SBH2 (Protein transport protein SBH2), Saccharomyces cerevisiae

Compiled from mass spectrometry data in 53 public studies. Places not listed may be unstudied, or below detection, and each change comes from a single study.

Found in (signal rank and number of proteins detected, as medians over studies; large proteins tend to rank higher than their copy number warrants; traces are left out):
- cultured cells; rank 1400 of 3700 (44 studies, middle half 1100 to 1800)
- colonies; rank 1500 of 2500 (1 study)

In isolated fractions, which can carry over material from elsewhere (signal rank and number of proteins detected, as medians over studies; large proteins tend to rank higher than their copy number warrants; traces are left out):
- cultured cells, ER membranes, Rtn1 immunoisolation; rank 54 of 1600 (1 study)
- cultured cells, ER membranes, Elo3 immunoisolation; rank 110 of 2100 (1 study)
- cultured cells, carbonate-washed membranes; rank 230 of 2900 (1 study)
- cultured cells, 6,000 g pellet; rank 280 of 4000 (1 study)
- cultured cells, vacuolar membrane; rank 230 of 2600 (1 study)
- cultured cells, 3,000 g pellet; rank 360 of 3900 (1 study)
- cultured cells, 1,000 g pellet; rank 360 of 3900 (1 study)
- cultured cells, vacuoles; rank 280 of 2000 (1 study)
- cultured cells, 12,000 g pellet; rank 390 of 3600 (1 study)
- cultured cells, nucleus; rank 380 of 3300 (1 study)
- cultured cells, mitochondria; rank 700 of 3000 (3 studies, 440 to 770)
- cultured cells, crude membranes; rank 830 of 3500 (1 study)
- cultured cells, 24,000 g pellet; rank 1000 of 3400 (1 study)

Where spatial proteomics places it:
- endoplasmic reticulum; yeast cells

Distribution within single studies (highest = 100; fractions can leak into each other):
- fractions of cultured cells: ER membranes, Rtn1 immunoisolation 100, carbonate-washed membranes 18, crude membranes 6, whole 3
- fractions of cultured cells: 100 kDa filter retentate 100
- fractions of cultured cells: 3,000 g pellet 100, 6,000 g pellet 95, 1,000 g pellet 84, 12,000 g pellet 58, down to 24,000 g pellet 13

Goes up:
- nitrogen limitation (C/N 50) vs carbon limitation — Saccharomyces cerevisiae chemostat cultures at dilution rate 0.2 per hour — 2.9× (n=2)
- nitrogen limitation (C/N 115) vs carbon limitation — Saccharomyces cerevisiae chemostat cultures at dilution rate 0.2 per hour — 2.4× (n=2)
- 37 °C for 60 min vs 25 °C, wild type — Saccharomyces cerevisiae cells — 2.7× (n=3)
- 2 h recovery vs YPE growth, wild type — Saccharomyces cerevisiae cells — 1.7× (n=3)

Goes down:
- psr1 psr2 double deletion vs wild type — Saccharomyces cerevisiae P1 strain colonies grown 4 days on GMA medium — 1.9× (n=3)
- Zeocin vs untreated, in wild-type cells — chromatin fraction of alpha-factor G1-arrested Saccharomyces cerevisiae cells — 1.5× (n=3)
- ubc4 deletion vs wild type — exponentially growing Saccharomyces cerevisiae W303 cells in YEPD medium at 25 °C — 1.3× (n=3)
- desiccated and rehydrated soluble fraction vs total lysate — clarified lysate of Saccharomyces cerevisiae BY4742 cells from log-phase culture — 11× (n=3)
- 8 mM DTT (2 h) vs untreated — whole-cell homogenate of Saccharomyces cerevisiae (strain SSY122) cells grown in SCD medium — 2.7× (n=3)

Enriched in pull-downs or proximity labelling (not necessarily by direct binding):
- FLAG-tagged Jlp2 pull-down vs HA-tagged Jlp2 control — anti-FLAG pull-downs from Saccharomyces cerevisiae cells — quantified only in Jlp2-FLAG (n=4)

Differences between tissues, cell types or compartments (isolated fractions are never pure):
- Elo3-isolated ER membranes vs whole cell lysate — Saccharomyces cerevisiae cells expressing Elo3 bait grown in SCD complete medium — 57× higher (n=3)
- Rtn1-isolated ER membranes vs whole cell lysate — Saccharomyces cerevisiae cells expressing Rtn1 bait grown in SCD complete medium — 120× higher (n=3)